# NKTR – PPIase cyclophilin-type domain-containing protein, Gallus gallus

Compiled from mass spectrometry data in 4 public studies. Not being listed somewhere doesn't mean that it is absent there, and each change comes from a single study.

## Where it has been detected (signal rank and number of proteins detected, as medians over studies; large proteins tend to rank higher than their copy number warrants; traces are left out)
- chondrogenic micromass culture [rank 2500 of 5900 (1 study)]
- DT40 cells [rank 3900 of 6100 (1 study)]
- bursa of Fabricius (Gallus gallus with Reticuloendotheliosis virus) [rank 3700 of 5600 (1 study)]

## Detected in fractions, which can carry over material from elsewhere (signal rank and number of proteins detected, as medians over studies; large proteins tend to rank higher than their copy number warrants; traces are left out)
- DT40 cells, chromatin [rank 900 of 4200 (1 study)]

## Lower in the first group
- chondrogenic micromass cultures from chicken embryonic limb bud chondroprogenitor cells | day 15 vs day 1 of chondrogenic culture | 1.6-fold (n=3)
- chondrogenic micromass cultures from chicken embryonic limb bud chondroprogenitor cells | day 6 vs day 1 of chondrogenic culture | 1.7-fold (n=3)